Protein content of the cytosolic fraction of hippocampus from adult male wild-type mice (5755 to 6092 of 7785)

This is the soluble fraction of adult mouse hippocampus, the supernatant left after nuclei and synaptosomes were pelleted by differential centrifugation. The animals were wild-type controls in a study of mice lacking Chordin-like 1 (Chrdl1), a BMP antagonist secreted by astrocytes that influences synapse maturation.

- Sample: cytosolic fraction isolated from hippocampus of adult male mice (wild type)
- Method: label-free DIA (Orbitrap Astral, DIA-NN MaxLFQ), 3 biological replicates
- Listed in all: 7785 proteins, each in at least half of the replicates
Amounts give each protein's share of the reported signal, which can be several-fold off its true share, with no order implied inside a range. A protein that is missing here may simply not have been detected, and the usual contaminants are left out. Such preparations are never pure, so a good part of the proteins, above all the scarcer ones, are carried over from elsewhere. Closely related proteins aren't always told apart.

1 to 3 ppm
- Abcb1b — usual location: cell membrane and apical cell membrane
- Abcc8
- Acad12
- Actr8 — usual location: nucleus and chromosome
- Afg1l — usual location: mitochondrion
- Aldh16a1
- Alg10b — usual location: endoplasmic reticulum
- Alg9 — usual location: endoplasmic reticulum
- Alkbh5 — usual location: nucleus
- Alkbh8 — usual location: cytoplasm and nucleus
- Amacr — usual location: peroxisome and mitochondrion
- Ankrd33b
- Anks1a — usual location: cytoplasm and cell projection
- Apc2 — usual location: cytoplasm and cytoskeleton
- Arhgap20
- Asb3 — usual location: cytoplasm
- Asph — usual location: endoplasmic reticulum and sarcoplasmic reticulum membrane
- Astn2 — usual location: membrane and perikaryon
- Atg14 — usual location: cytoplasm and endoplasmic reticulum
- Atp6v0a2 — usual location: cell membrane and endosome membrane
- B3gat3 — usual location: Golgi
- Baalc — usual location: cytoplasm and synapse
- Bbs7 — usual location: cell projection and cilium membrane
- Bbs9 — usual location: cell projection and cilium membrane
- Bod1l — usual location: chromosome
- C8a — usual location: secreted and target cell membrane
- Ca10
- Ca12 — usual location: membrane and cell membrane
- Cables2
- Camk2n1 — usual location: synapse and cell projection
- Camkmt — usual location: cytoplasm and nucleus
- Casp9
- Ccdc85c — usual location: cell junction and tight junction
- Ccnh — usual location: nucleus
- Cdh8 — usual location: cell membrane
- Cfap410 — usual location: cell projection and cilium
- Cfh — usual location: secreted
- Chadl — usual location: secreted and extracellular space
- Cic — usual location: nucleus
- Clasrp — usual location: nucleus and nucleoplasm
- Clmp — usual location: cell junction and tight junction
- Cpn1 — usual location: secreted and extracellular space
- Cpne9
- Cpsf2 — usual location: nucleus
- Cradd — usual location: cytoplasm and nucleus
- Crip1
- Cryzl2
- Csl
- Cul7 — usual location: cytoplasm and cytoskeleton
- Cyp4x1 — usual location: endoplasmic reticulum and microsome membrane
- Dars2 — usual location: mitochondrion
- Dchs1 — usual location: cell membrane
- Dda1
- Dgat1 — usual location: endoplasmic reticulum
- Dhrs13 — usual location: secreted
- Dnaaf5 — usual location: cytoplasm and cytoplasmic granule
- Dnajc10 — usual location: endoplasmic reticulum
- Dnajc9 — usual location: nucleus and cytoplasm
- Dnmt1 — usual location: nucleus and cytoplasm
- Dolk — usual location: endoplasmic reticulum
- Dpy19l1 — usual location: endoplasmic reticulum
- Dpyd — usual location: cytoplasm
- Drp2 — usual location: postsynaptic density and cell projection
- Dtnbp1 — usual location: cytoplasm and cytoplasmic vesicle membrane
- Dusp12 — usual location: nucleus and cytoplasm
- Dusp14
- Ears2 — usual location: mitochondrion
- Efnb2 — usual location: cell membrane and cell junction
- Eif2ak4 — usual location: cytoplasm
- Eif4enif1 — usual location: cytoplasm and nucleus
- Engase — usual location: cytoplasm and cytosol
- Entpd6 — usual location: Golgi and secreted
- Eny2 — usual location: nucleus and nucleoplasm
- Eogt — usual location: endoplasmic reticulum
- Epb41l4b — usual location: cytoplasm and cell junction
- Ephx4 — usual location: membrane
- Evi5 — usual location: nucleus and cytoplasm
- Exosc3 — usual location: cytoplasm and nucleus
- Exosc6 — usual location: cytoplasm and nucleus
- Exosc9 — usual location: cytoplasm and nucleus
- Fads3 — usual location: endoplasmic reticulum
- Fam210a — usual location: membrane and mitochondrion
- Fam53c
- Fbln1 — usual location: secreted and extracellular space
- Fbxo31 — usual location: cytoplasm and cytoskeleton
- Fbxo38 — usual location: cytoplasm and cytosol
- Fbxo45 — usual location: secreted and postsynaptic cell membrane
- Fbxw9
- Foxj3 — usual location: nucleus
- Frmpd3
- Frs3 — usual location: membrane
- Fundc2 — usual location: mitochondrion and nucleus
- Gabra2 — usual location: postsynaptic cell membrane and cell membrane
- Gbp7 — usual location: cytoplasmic vesicle membrane
- Gfer — usual location: mitochondrion
- Gga2 — usual location: Golgi and endosome membrane
- Ghdc — usual location: endoplasmic reticulum and nucleus
- Glrx2 — usual location: mitochondrion and nucleus
- Gna12 — usual location: cell membrane and lateral cell membrane
- Golph3l — usual location: Golgi
- Gpc6 — usual location: cell membrane and secreted
- Gpr162 — usual location: cell membrane
- Gpt2
- Grb10 — usual location: cytoplasm
- Grik3 — usual location: cell membrane and postsynaptic cell membrane
- Gtf2e2 — usual location: nucleus
- Gtpbp4 — usual location: nucleus and nucleolus
- H3-3a/H3-5 — usual location: nucleus and chromosome
- Hacl1 — usual location: peroxisome
- Hmg20a — usual location: nucleus
- Hmgcll1 — usual location: cytoplasm and cytosol
- Hook2 — usual location: cytoplasm and cytoskeleton
- Hsd17b7 — usual location: endoplasmic reticulum
- Hypk — usual location: nucleus and cytoplasm
- Ibtk — usual location: cytoplasm and membrane
- Ier3ip1 — usual location: endoplasmic reticulum
- Ift140 — usual location: cytoplasm and cytoskeleton
- Ift46 — usual location: cytoplasm and cytoskeleton
- Ift74 — usual location: cell projection and cilium
- Igbp1b — usual location: cytoplasm
- Igsf3 — usual location: membrane
- Il18 — usual location: cytoplasm and secreted
- Inmt — usual location: cytoplasm
- Inpp4b
- Irs1 — usual location: cytoplasm and nucleus
- Jakmip2
- Jam2 — usual location: cell membrane and cell junction
- Kcnd1 — usual location: cell membrane
- Kcnj16 — usual location: membrane and basolateral cell membrane
- Kcnt1 — usual location: cell membrane
- Kdm3b — usual location: nucleus
- Kics2 — usual location: lysosome
- Kifc3 — usual location: cytoplasm and cytoskeleton
- Klhl12 — usual location: cytoplasmic vesicle and copii-coated vesicle
- Lancl3
- Lcat — usual location: secreted
- Lias — usual location: mitochondrion
- Lmnb1 — usual location: nucleus
- Lmo4
- Lpcat1 — usual location: endoplasmic reticulum and Golgi
- Lpcat3 — usual location: endoplasmic reticulum
- Lpp — usual location: nucleus and cytoplasm
- Lratd2
- Lrfn2 — usual location: membrane and synapse
- Lrfn5 — usual location: membrane
- Lrrc24 — usual location: membrane
- Lrrc41
- Lrrc8d — usual location: cell membrane and endoplasmic reticulum
- Lrrk2 — usual location: cytoplasmic vesicle and perikaryon
- Lurap1l
- Lyn — usual location: cell membrane and nucleus
- Macir — usual location: cytoplasm and cell projection
- Macroh2a1 — usual location: nucleus and chromosome
- Mad2l1bp — usual location: nucleus and nucleoplasm
- Man1a1 — usual location: Golgi
- Man2a2 — usual location: Golgi
- Map3k2 — usual location: cytoplasm and nucleus
- Mapk8ip1 — usual location: cytoplasm and perinuclear region
- Mbd3 — usual location: nucleus and chromosome
- Mboat2 — usual location: endoplasmic reticulum
- Mcc
- Megf8 — usual location: membrane
- Megf9 — usual location: membrane
- Mettl22 — usual location: nucleus
- Mfge8 — usual location: membrane and secreted
- Mfhas1 — usual location: cytoplasm
- Mif4gd — usual location: cytoplasm and nucleus
- Miga1 — usual location: mitochondrion
- Mknk1
- Mkrn2 — usual location: cytoplasm and nucleus
- Mmaa — usual location: mitochondrion and cytoplasm
- Mrpl21 — usual location: mitochondrion
- Mrpl23 — usual location: mitochondrion
- Mrpl4 — usual location: mitochondrion
- Mrpl44 — usual location: mitochondrion
- Mrpl45 — usual location: mitochondrion
- Mrpl48 — usual location: mitochondrion
- Mrpl9 — usual location: mitochondrion
- Mrps15 — usual location: mitochondrion
- Mrps16 — usual location: mitochondrion
- Mrps5 — usual location: mitochondrion
- Msi1 — usual location: cytoplasm and nucleus
- Mtcl2 — usual location: secreted and cytoplasm
- Mtif2 — usual location: mitochondrion
- Mtmr14 — usual location: cytoplasm
- Mto1 — usual location: mitochondrion
- Mtpap — usual location: cytoplasm and mitochondrion
- Mttp — usual location: endoplasmic reticulum and Golgi
- Mzt2 — usual location: cytoplasm and cytoskeleton
- Nacc2 — usual location: nucleus
- Nalcn — usual location: cell membrane
- Nat2 — usual location: cytoplasm
- Ndufaf3 — usual location: nucleus and mitochondrion
- Nfkb1 — usual location: cytoplasm and nucleus
- Nfkbib — usual location: cytoplasm and nucleus
- Nfx1 — usual location: nucleus
- Nkrf — usual location: nucleus and nucleolus
- Nmnat2 — usual location: Golgi and cytoplasmic vesicle membrane
- Nob1 — usual location: nucleus
- Npr2 — usual location: cell membrane
- Nr2c2ap — usual location: nucleus
- Nrde2 — usual location: nucleus and nucleolus
- Nsg1 — usual location: membrane and Golgi
- Olfm2 — usual location: secreted and synapse
- Optn — usual location: cytoplasm and perinuclear region
- Oxnad1
- P4htm — usual location: endoplasmic reticulum
- Paqr9 — usual location: cell membrane
- Pbx1 — usual location: nucleus
- Pbxip1 — usual location: cytoplasm and cytoskeleton
- Pcbd2
- Pcdh20 — usual location: cell membrane
- Pcdha12
- Pde8a
- Peg3 — usual location: nucleus and cytoplasm
- Peli1 — usual location: chromosome
- Pgpep1 — usual location: cytoplasm
- Phlpp2 — usual location: cytoplasm and membrane
- Plcd3 — usual location: membrane and cytoplasm
- Plcxd2 — usual location: nucleus
- Plekhf2 — usual location: early endosome membrane and endoplasmic reticulum
- Plpp1 — usual location: cell membrane and apical cell membrane
- Plxdc1 — usual location: cell membrane and cell junction
- Pofut1 — usual location: endoplasmic reticulum
- Polr2i — usual location: nucleus and nucleolus
- Polr3f — usual location: nucleus
- Pop4 — usual location: nucleus and nucleolus
- Ppp1r16b — usual location: cell membrane and nucleus
- Ppp2r1b
- Prkg2 — usual location: apical cell membrane and cell membrane
- Prkrip1 — usual location: nucleus and nucleolus
- Prr7 — usual location: cell membrane and postsynaptic cell membrane
- Ptk7 — usual location: membrane and cell junction
- Pycard — usual location: cytoplasm and inflammasome
- Qtrt2 — usual location: cytoplasm and mitochondrion
- Rab11fip4 — usual location: recycling endosome membrane and cleavage furrow
- Rab3il1
- Rapgef6
- Rcor3 — usual location: nucleus
- Rell1 — usual location: cell membrane
- Repin1 — usual location: nucleus and cytoplasm
- Rfc5 — usual location: nucleus
- Rfesd
- Rgl1
- Rgma — usual location: cell membrane
- Rgs19 — usual location: membrane
- Rhot2 — usual location: mitochondrion
- Ric8b — usual location: cytoplasm and cell cortex
- Rnaseh2b — usual location: nucleus
- Rnf2 — usual location: nucleus and cytoplasm
- Rnf20 — usual location: nucleus
- Rnf7 — usual location: cytoplasm and nucleus
- Rpa3 — usual location: nucleus
- Rpe
- Rtl8c
- Rtn2 — usual location: endoplasmic reticulum and sarcoplasmic reticulum membrane
- Samd4a — usual location: cytoplasm and cell projection
- Scg3 — usual location: cytoplasmic vesicle and secretory vesicle
- Scrib — usual location: cell membrane and cell junction
- Sema5a — usual location: membrane
- Senp3 — usual location: nucleus and nucleolus
- Sft2d2 — usual location: membrane
- Sh3bp5l
- Siae — usual location: lysosome and cytoplasm
- Slc30a7 — usual location: Golgi and cytoplasmic vesicle
- Slc35b1 — usual location: endoplasmic reticulum
- Slc35f6 — usual location: mitochondrion and lysosome
- Slc38a2 — usual location: cell membrane
- Slc7a2 — usual location: cell membrane
- Smarcad1 — usual location: nucleus and chromosome
- Smarcc1 — usual location: nucleus and cytoplasm
- Smpd2 — usual location: cell membrane
- Snap23 — usual location: cell membrane and synapse
- Sntb1 — usual location: cell membrane and sarcolemma
- Snupn — usual location: nucleus and cytoplasm
- Snx9 — usual location: cytoplasmic vesicle membrane and cell membrane
- Soat1 — usual location: endoplasmic reticulum
- Sowahc
- Spats2l — usual location: cytoplasm and nucleus
- Spred2 — usual location: cell membrane and cytoplasmic vesicle
- Srgap1
- Ssr2 — usual location: endoplasmic reticulum
- Stk11ip — usual location: cytoplasm
- Stk26 — usual location: cytoplasm and Golgi
- Sugp2 — usual location: nucleus
- Syk — usual location: cell membrane and cytoplasm
- Tab3
- Tbc1d12 — usual location: endosome
- Tbc1d25 — usual location: cytoplasm and cytoplasmic vesicle
- Tdp1 — usual location: nucleus and cytoplasm
- Tesk1 — usual location: cytoplasm and perinuclear region
- Tex261 — usual location: membrane
- Tex264 — usual location: endoplasmic reticulum and cytoplasmic vesicle
- Tgfb1i1 — usual location: cell junction and focal adhesion
- Tgs1 — usual location: cytoplasm and nucleus
- Th — usual location: cytoplasm and perinuclear region
- Tha1
- Timm10 — usual location: mitochondrion
- Tmed5 — usual location: endoplasmic reticulum and Golgi
- Tmem200a — usual location: membrane
- Tmem222 — usual location: membrane and cell projection
- Tmem230 — usual location: membrane and cytoplasmic vesicle
- Tmem94 — usual location: endoplasmic reticulum
- Tmtc3 — usual location: membrane and endoplasmic reticulum
- Tox2
- Tpgs1 — usual location: cytoplasm and cytoskeleton
- Tpk1
- Traf3ip1 — usual location: cytoplasm and cytoskeleton
- Trip4 — usual location: nucleus and cytoplasm
- Trir
- Trp53rkb
- Ttc21b — usual location: cytoplasm and cytoskeleton
- Ttll1 — usual location: cytoplasm and cytoskeleton
- Tubg2 — usual location: cytoplasm and cytoskeleton
- Tubgcp5 — usual location: cytoplasm and cytoskeleton
- Tvp23b — usual location: membrane
- Ube2ql1 — usual location: nucleus
- Ube3d — usual location: cytoplasm
- Unc79 — usual location: cell membrane
- Use1 — usual location: endoplasmic reticulum
- Vamp3 — usual location: early endosome membrane and recycling endosome membrane
- Vamp8 — usual location: lysosome and late endosome membrane
- Vav1
- Vsir — usual location: cell membrane
- Vstm2a — usual location: secreted
- Vtn — usual location: secreted and extracellular space
- Wdcp
- Wdfy2 — usual location: endosome and early endosome
- Wdr70
- Wwox — usual location: cytoplasm and nucleus
- Xrcc4 — usual location: nucleus and chromosome
- Xrcc6 — usual location: nucleus and chromosome
- Yif1a — usual location: endoplasmic reticulum and Golgi
- Zc3h12b
- Zfp185
- Zmym3 — usual location: nucleus
- Zrsr2 — usual location: nucleus
- Zscan18